# Ssrp1 FACT complex subunit SSRP1, Rattus norvegicus [Q04931]

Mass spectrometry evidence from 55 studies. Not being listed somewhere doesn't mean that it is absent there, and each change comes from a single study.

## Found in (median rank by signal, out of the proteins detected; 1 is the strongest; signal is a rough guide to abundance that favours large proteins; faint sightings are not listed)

* thymus: rank 270 of 3800 (1 study)
* heart primordium: rank 420 of 7200 (1 study)
* astrocytes: rank 380 of 3700 (1 study)
* INS-1 832/13 cells: rank 460 of 3200 (1 study)
* primitive heart tube: rank 700 of 7100 (1 study)
* INS-1E cells: rank 1200 of 6300 (2 studies, 1100 to 1200)
* INS-1 cells: rank 1100 of 5000 (1 study)
* PC12 cells: rank 920 of 3600 (3 studies, 690 to 1100)
* cultured neuronal cells: rank 1200 of 6300 (1 study)
* frontal cortex: rank 1400 of 6700 (1 study)
* spleen: rank 880 of 2600 (1 study)
* R28 cells: rank 1200 of 4200 (1 study)
* NR8383 cells: rank 1500 of 6000 (1 study)
* cardiomyocyte-neuron co-culture: rank 960 of 2500 (1 study)
* bone marrow mesenchymal stromal cells: rank 1700 of 7300 (1 study)
* atrial cardiomyocytes: rank 1400 of 4400 (1 study)
* neurointermediate lobe of pituitary: rank 1800 of 7400 (2 studies, 1300 to 2200)
* testis: rank 1300 of 3000 (4 studies, 1100 to 1600)
* cerebral cortex: rank 1500 of 3900 (1 study)
* heart ventricle: rank 1200 of 2100 (1 study)
* spermatids: rank 1700 of 4200 (1 study)
* prostate: rank 1600 of 3900 (1 study)
* spermatocytes: rank 1700 of 4300 (1 study)
* lateral septum: rank 1800 of 3800 (1 study)
* oligodendrocyte precursor cells: rank 1700 of 3400 (1 study)
* heart: rank 2400 of 6700 (1 study)
* RCS cells: rank 1800 of 3400 (1 study)
* lung: rank 2200 of 5100 (3 studies, 1500 to 5600)
* Sertoli cells: rank 2100 of 4400 (1 study)
* trigeminal ganglion: rank 2200 of 4800 (1 study)
* spinal cord: rank 2400 of 5500 (4 studies, 850 to 4200)
* cortical neurons: rank 2200 of 4700 (1 study)
* kidney: rank 2600 of 6200 (4 studies, 1900 to 3200)
* cardiomyocytes: rank 2100 of 4000 (3 studies, 1600 to 2100)
* hippocampus: rank 3200 of 8000 (3 studies, 2600 to 3300)
* submandibular gland: rank 2600 of 4700 (1 study)
* liver: rank 2500 of 4100 (3 studies, 2400 to 2700)
* cerebellum molecular layer: rank 2800 of 5100 (1 study)
* glomerulus: rank 3100 of 6200 (1 study)
* kidney tubules: rank 3500 of 5900 (1 study)

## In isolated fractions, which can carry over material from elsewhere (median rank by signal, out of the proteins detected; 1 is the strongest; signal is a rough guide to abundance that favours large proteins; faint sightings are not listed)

* INS-1E cells, membranes: rank 450 of 9300 (1 study)
* INS-1E cells, nucleus: rank 840 of 9300 (1 study)
* PC12 cells, culture medium: rank 470 of 1900 (1 study)
* cultured neuronal cells, culture medium: rank 830 of 2900 (1 study)

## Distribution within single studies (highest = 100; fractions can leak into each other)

* spleen 100, testis 84, lung 37, kidney 21, down to liver 13
* testis 100, lung 60, skeletal muscle 46, kidney 35
* fractions of INS-1E cells: membranes 100, nucleus 71, whole 31, cytoplasm 7

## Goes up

* 3 days of differentiation vs undifferentiated myoblasts, in membrane-enriched fraction of rat L6 myoblast cell line differentiated into myotubes: 1.3x (n=3)
* 7-day myotubes vs undifferentiated myoblasts, in membrane-enriched fraction of rat L6 myoblast cell line differentiated into myotubes: 1.3x (n=3)
* Tbx18 transduction vs GFP transduction, in neonatal rat ventricular myocytes in culture: 1.4x (n=5)

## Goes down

* Torin1 vs untreated, Tex264 knockout, in rat RCS chondrosarcoma cells: 1.7x (n=4)

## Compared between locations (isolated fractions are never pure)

* defect callus with scaffold vs contralateral bone, non-diabetic rats, 21 days, in femoral bone tissue of rats: 1.6x lower (n=4)
* defect callus with scaffold vs contralateral bone, diabetic rats, 21 days, in femoral bone tissue of rats: 1.7x lower (n=4)
* cytoplasm vs total lysate, in Rattus norvegicus INS-1E cells: 5.3x lower (n=3)
* membrane fraction vs total lysate, in Rattus norvegicus INS-1E cells: 2.7x higher (n=3)
* nucleus vs total lysate, in Rattus norvegicus INS-1E cells: 2.2x higher (n=3)
* lung vs kidney, in Rattus norvegicus: 1.6x higher (n=4)
* testis vs liver, both fresh frozen, in Rattus norvegicus: 4.6x higher (n=4)
* testis vs kidney, in Rattus norvegicus: 2.9x higher (n=4)

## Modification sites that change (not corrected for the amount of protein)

* S662 phosphorylation (Q04931): hyperosmotic stress vs untreated, in differentiated rat L6 myotubes: 1.7x lower (n=3)